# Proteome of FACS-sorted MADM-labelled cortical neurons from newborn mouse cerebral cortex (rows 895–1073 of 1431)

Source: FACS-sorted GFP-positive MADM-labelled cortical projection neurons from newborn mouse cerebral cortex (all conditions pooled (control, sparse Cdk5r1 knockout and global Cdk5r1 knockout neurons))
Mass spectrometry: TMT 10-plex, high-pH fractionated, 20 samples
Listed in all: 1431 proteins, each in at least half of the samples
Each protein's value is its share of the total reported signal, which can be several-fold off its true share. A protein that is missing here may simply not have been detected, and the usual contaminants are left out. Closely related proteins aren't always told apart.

gene,accession,protein_name,amount (ppm),detected_in
Ryr2,E9Q401,Ryanodine receptor 2,160,10/20
Ndufc2,Q9CQ54,NADH dehydrogenase [ubiquinone] 1 subunit C2,160,20/20
Ppp1r7,Q3UM45,Protein phosphatase 1 regulatory subunit 7,150,20/20
Isyna1,Q9JHU9,Inositol-3-phosphate synthase 1,150,20/20
Rps6ka5,Q8C050,Ribosomal protein S6 kinase alpha-5,150,20/20
Hnrnpf,Q9Z2X1,Heterogeneous nuclear ribonucleoprotein F,150,20/20
Top2a,Q01320,DNA topoisomerase 2-alpha,150,18/20
Atp6v1c1,Q9Z1G3,V-type proton ATPase subunit C 1,150,10/20
Ipo7,Q9EPL8,Importin-7,150,20/20
Cyb5b,Q9CQX2,Cytochrome b5 type B,150,20/20
Nap1l4,Q78ZA7,Nucleosome assembly protein 1-like 4,150,20/20
Stoml2,Q99JB2,"Stomatin-like protein 2, mitochondrial",150,20/20
Naa50,Q6PGB6,N-alpha-acetyltransferase 50,150,20/20
Myof,Q69ZN7,Myoferlin,150,10/20
Echs1,Q8BH95,"Enoyl-CoA hydratase, mitochondrial",150,20/20
Pitpna,P53810,Phosphatidylinositol transfer protein alpha isoform,150,20/20
Tecr,Q9CY27,Very-long-chain enoyl-CoA reductase,150,20/20
Rab1b,Q9D1G1,Ras-related protein Rab-1B,150,20/20
Cnn3,Q9DAW9,Calponin-3,150,10/20
Xdh,Q00519,Xanthine dehydrogenase/oxidase,150,16/20
Chd2,E9PZM4,Chromodomain-helicase-DNA-binding protein 2,150,19/20
Vapa,Q9WV55,Vesicle-associated membrane protein-associated protein A,150,20/20
Igf2bp3/Igf2bp2,Q9CPN8,Insulin-like growth factor 2 mRNA-binding protein 3,140,20/20
Ccdc6,D3YZP9,Coiled-coil domain-containing protein 6,140,10/20
Atxn2l,Q7TQH0,Ataxin-2-like protein,140,20/20
Ccnt1,Q9QWV9,Cyclin-T1,140,20/20
Rbm25,B2RY56,RNA-binding protein 25,140,20/20
Nucb1,Q02819,Nucleobindin-1,140,19/20
Cox7c,P17665,"Cytochrome c oxidase subunit 7C, mitochondrial",140,20/20
Ctdp1,Q7TSG2,RNA polymerase II subunit A C-terminal domain phosphatase,140,20/20
Slc16a1,P53986,Monocarboxylate transporter 1,140,19/20
Mcm7,Q61881,DNA replication licensing factor MCM7,140,20/20
Atp6v0d1,P51863,V-type proton ATPase subunit d 1,140,20/20
Safb,D3YXK2,Scaffold attachment factor B1,140,20/20
Msh6,P54276,DNA mismatch repair protein Msh6,140,20/20
Aldh18a1,Q9Z110,Delta-1-pyrroline-5-carboxylate synthase,140,20/20
Epb41l2,O70318,Band 4.1-like protein 2,140,19/20
Rab6b/Rab6a,P61294,Ras-related protein Rab-6B,140,20/20
Usp7,Q6A4J8,Ubiquitin carboxyl-terminal hydrolase 7,140,19/20
Gart,Q64737,Trifunctional purine biosynthetic protein adenosine-3,140,20/20
Brd3,Q8K2F0,Bromodomain-containing protein 3,140,20/20
G6pdx,Q00612,Glucose-6-phosphate 1-dehydrogenase X,140,20/20
Sms,P97355,Spermine synthase,140,20/20
Sars1,P26638,"Serine--tRNA ligase, cytoplasmic",140,20/20
Ddx6,P54823,Probable ATP-dependent RNA helicase DDX6,140,20/20
Manf,Q9CXI5,Mesencephalic astrocyte-derived neurotrophic factor,140,20/20
Aimp2,Q8R010,Aminoacyl tRNA synthase complex-interacting multifunctional protein 2,140,20/20
Hibch,Q8QZS1,"3-hydroxyisobutyryl-CoA hydrolase, mitochondrial",140,20/20
Srsf7,Q8BL97,Serine/arginine-rich splicing factor 7,130,20/20
Vrk1,Q80X41,Serine/threonine-protein kinase VRK1,130,10/20
Sin3a,Q60520,Paired amphipathic helix protein Sin3a,130,20/20
Trim2,Q9ESN6,Tripartite motif-containing protein 2,130,20/20
Ogt,Q8CGY8,UDP-N-acetylglucosamine--peptide N-acetylglucosaminyltransferase 110 kDa subunit,130,19/20
Prkar2a,P12367,cAMP-dependent protein kinase type II-alpha regulatory subunit,130,20/20
Eif2s2,Q99L45,Eukaryotic translation initiation factor 2 subunit 2,130,20/20
Atox1,O08997,Copper transport protein ATOX1,130,13/20
Acadl,P51174,"Long-chain specific acyl-CoA dehydrogenase, mitochondrial",130,20/20
Acbd3,Q8BMP6,Golgi resident protein GCP60,130,20/20
Srrm1,Q52KI8,Serine/arginine repetitive matrix protein 1,130,20/20
Acadvl,P50544,"Very long-chain specific acyl-CoA dehydrogenase, mitochondrial",130,20/20
Zfr,O88532,Zinc finger RNA-binding protein,130,20/20
Tln2,Q71LX4,Talin-2,130,20/20
Dync1i2,O88487,Cytoplasmic dynein 1 intermediate chain 2,130,20/20
Srm,Q64674,Spermidine synthase,130,20/20
Uba6,Q8C7R4,Ubiquitin-like modifier-activating enzyme 6,130,20/20
Mrps22,Q9CXW2,Small ribosomal subunit protein mS22,130,20/20
Otub1,Q7TQI3,Ubiquitin thioesterase OTUB1,130,20/20
Iars2,Q8BIJ6,"Isoleucine--tRNA ligase, mitochondrial",130,20/20
Map2k6/Map2k3,P70236,Dual specificity mitogen-activated protein kinase kinase 6,130,20/20
Pls3,Q99K51,Plastin-3,130,19/20
Pum1/Pum2,Q80U78,Pumilio homolog 1,130,20/20
Sacm1l,Q9EP69,Phosphatidylinositol-3-phosphatase SAC1,130,20/20
Hmga1,P17095,High mobility group protein HMG-I/HMG-Y,130,19/20
Copb2,O55029,Coatomer subunit beta',130,20/20
Rnf114,Q9ET26,E3 ubiquitin-protein ligase RNF114,130,10/20
Trir,Q9D735,Telomerase RNA component interacting RNase,130,19/20
Cmpk1,Q9DBP5,UMP-CMP kinase,130,19/20
Wdr5,P61965,WD repeat-containing protein 5,130,20/20
Cops5,O35864,COP9 signalosome complex subunit 5,130,20/20
Pura,P42669,Transcriptional activator protein Pur-alpha,130,20/20
Cdc37,Q61081,Hsp90 co-chaperone Cdc37,130,20/20
Cotl1,Q9CQI6,Coactosin-like protein,120,10/20
Dnaja1,P63037,DnaJ homolog subfamily A member 1,120,20/20
Cul4b,A2A432,Cullin-4B,120,19/20
Htra1,Q9R118,Serine protease HTRA1,120,15/20
Ranbp3,Q9CT10,Ran-binding protein 3,120,10/20
Arl3,Q9WUL7,ADP-ribosylation factor-like protein 3,120,15/20
Rplp1,P47955,Large ribosomal subunit protein P1,120,10/20
Ap3d1,O54774,AP-3 complex subunit delta-1,120,20/20
Prdx3,P20108,"Thioredoxin-dependent peroxide reductase, mitochondrial",120,20/20
Rpl22,P67984,Large ribosomal subunit protein eL22,120,20/20
Lmnb2,P21619,Lamin-B2,120,20/20
Mecp2,Q9Z2D6,Methyl-CpG-binding protein 2,120,20/20
Txndc5,Q91W90,Thioredoxin domain-containing protein 5,120,20/20
Dnajc9,Q91WN1,DnaJ homolog subfamily C member 9,120,20/20
Ivd,Q9JHI5,"Isovaleryl-CoA dehydrogenase, mitochondrial",120,20/20
Pfkm,P47857,"ATP-dependent 6-phosphofructokinase, muscle type",120,10/20
H2bc26/H2bu2/H2bc21,Q8CGP0,Histone H2B type 3-B,120,10/20
Cyb5a,P56395,Cytochrome b5,120,20/20
Gbp2,Q9Z0E6,Guanylate-binding protein 2,120,20/20
Dock7,Q8R1A4,Dedicator of cytokinesis protein 7,120,20/20
Nudcd1,Q6PIP5,NudC domain-containing protein 1,120,20/20
Fam3c,Q91VU0,Protein FAM3C,120,20/20
Prpf6,Q91YR7,Pre-mRNA-processing factor 6,120,20/20
Mat2a,Q3THS6,S-adenosylmethionine synthase isoform type-2,120,19/20
Ythdf2,Q91YT7,YTH domain-containing family protein 2,120,20/20
Nop2,Q922K7,28S rRNA (cytosine-C(5))-methyltransferase,120,20/20
Sucla2,Q9Z2I9,"Succinate--CoA ligase [ADP-forming] subunit beta, mitochondrial",120,20/20
Cpne3,Q8BT60,Copine-3,120,20/20
Rbm10,Q99KG3,RNA-binding protein 10,120,20/20
Nans,Q99J77,N-acetylneuraminate-9-phosphate synthase,120,15/20
Kdm1a,Q6ZQ88,Lysine-specific histone demethylase 1A,120,20/20
Srp68,Q8BMA6,Signal recognition particle subunit SRP68,120,20/20
Ebna1bp2,Q9D903,Probable rRNA-processing protein EBP2,120,20/20
Alyref/Alyref2,O08583,THO complex subunit 4,120,20/20
Acadsb,Q9DBL1,"Short/branched chain specific acyl-CoA dehydrogenase, mitochondrial",120,20/20
Rbm3,O89086,RNA-binding protein 3,120,19/20
Srprb/Tf,P47758,Signal recognition particle receptor subunit beta,120,20/20
Srsf4,Q8VE97,Serine/arginine-rich splicing factor 4,120,20/20
Slc25a1,Q8JZU2,"Tricarboxylate transport protein, mitochondrial",110,20/20
Pelp1,Q9DBD5,"Proline-, glutamic acid- and leucine-rich protein 1",110,20/20
Nmt1,O70310,Glycylpeptide N-tetradecanoyltransferase 1,110,20/20
Pitpnb,P53811,Phosphatidylinositol transfer protein beta isoform,110,20/20
Gtf2i,Q9ESZ8,General transcription factor II-I,110,20/20
Cenpv,Q9CXS4,Centromere protein V,110,18/20
Ank2,Q8C8R3,Ankyrin-2,110,20/20
Anxa11,P97384,Annexin A11,110,19/20
Ubr4,A2AN08,E3 ubiquitin-protein ligase UBR4,110,19/20
Tiprl,Q8BH58,TIP41-like protein,110,20/20
Thoc3,Q8VE80,THO complex subunit 3,110,20/20
Suclg2,Q9Z2I8,"Succinate--CoA ligase [GDP-forming] subunit beta, mitochondrial",110,19/20
Zc3h4,Q6ZPZ3,Zinc finger CCCH domain-containing protein 4,110,20/20
Tbcb,Q9D1E6,Tubulin-folding cofactor B,110,20/20
Usp9x,P70398,Ubiquitin carboxyl-terminal hydrolase 9X,110,20/20
Ap1m1,P35585,AP-1 complex subunit mu-1,110,20/20
Rsf1,E9PWW9,Remodeling and spacing factor 1,110,20/20
Ap3b2,Q9JME5,AP-3 complex subunit beta-2,110,10/20
Anapc1,P53995,Anaphase-promoting complex subunit 1,110,19/20
Pmm2,Q9Z2M7,Phosphomannomutase 2,110,20/20
Dbnl,Q62418,Drebrin-like protein,110,19/20
Rpa1,Q8VEE4,Replication protein A 70 kDa DNA-binding subunit,110,20/20
Atp5f1e,P56382,"ATP synthase F(1) complex subunit epsilon, mitochondrial",110,10/20
Psmb4,P99026,Proteasome subunit beta type-4,110,19/20
Qars1,Q8BML9,Glutamine--tRNA ligase,110,19/20
Rae1,Q8C570,mRNA export factor,100,20/20
Eif3b,Q8JZQ9,Eukaryotic translation initiation factor 3 subunit B,100,19/20
Maoa,Q64133,Amine oxidase [flavin-containing] A,100,16/20
Tubb6,Q922F4,Tubulin beta-6 chain,100,20/20
Sub1,P11031,Activated RNA polymerase II transcriptional coactivator p15,100,19/20
Ide,Q9JHR7,Insulin-degrading enzyme,100,19/20
Gpd2,Q64521,"Glycerol-3-phosphate dehydrogenase, mitochondrial",100,10/20
Spag7,Q7TNE3,Sperm-associated antigen 7,100,13/20
Cyp51a1,Q8K0C4,Lanosterol 14-alpha demethylase,100,17/20
Map2k4,P47809,Dual specificity mitogen-activated protein kinase kinase 4,100,20/20
Nub1,P54729,NEDD8 ultimate buster 1,100,19/20
Asns,Q61024,Asparagine synthetase [glutamine-hydrolyzing],100,20/20
Sgpl1,Q8R0X7,Sphingosine-1-phosphate lyase 1,99,19/20
Snx5,Q9D8U8,Sorting nexin-5,99,20/20
Clasp2,Q8BRT1,CLIP-associating protein 2,99,20/20
Twf1,Q91YR1,Twinfilin-1,99,20/20
Psme3,P61290,Proteasome activator complex subunit 3,99,20/20
Timm9,Q9WV98,Mitochondrial import inner membrane translocase subunit Tim9,98,19/20
Jup,Q02257,Junction plakoglobin,98,10/20
Xpnpep1,Q6P1B1,Xaa-Pro aminopeptidase 1,98,20/20
Ptbp2,Q91Z31,Polypyrimidine tract-binding protein 2,98,20/20
Rala/Ralb,P63321,Ras-related protein Ral-A,97,10/20
Myg1,Q9JK81,MYG1 exonuclease,96,20/20
Kif5b/Kif5a,Q61768,Kinesin-1 heavy chain,96,20/20
Mki67,E9PVX6,Proliferation marker protein Ki-67,96,10/20
Gtf3c5,Q8R2T8,General transcription factor 3C polypeptide 5,94,20/20
Trip12,G5E870,E3 ubiquitin-protein ligase TRIP12,94,20/20
Xrcc6,P23475,X-ray repair cross-complementing protein 6,94,20/20
Dync1li1,Q8R1Q8,Cytoplasmic dynein 1 light intermediate chain 1,93,19/20
Lsm6,P62313,U6 snRNA-associated Sm-like protein LSm6,93,10/20
Ccdc88a,Q5SNZ0,Girdin,92,10/20
Maz,P56671,Myc-associated zinc finger protein,92,10/20
Fip1l1,Q9D824,Pre-mRNA 3'-end-processing factor FIP1,92,20/20
Cops3,O88543,COP9 signalosome complex subunit 3,92,20/20
Znf638,Q61464,Zinc finger protein 638,91,20/20